# Chlorocebus sabaeus CD63 – Tetraspanin

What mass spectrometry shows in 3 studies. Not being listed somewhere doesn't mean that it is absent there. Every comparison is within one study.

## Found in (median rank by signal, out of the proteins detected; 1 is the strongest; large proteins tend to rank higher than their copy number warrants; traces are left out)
Vero E6 cells — #1700 of 5100 (2 studies, 1200 to 2200)
Vero E6 cells (Chlorocebus sabaeus with Severe acute respiratory syndrome coronavirus 2) — #1900 of 5200 (2 studies, 1500 to 2200)
COS-7 cells — #2600 of 7900 (1 study)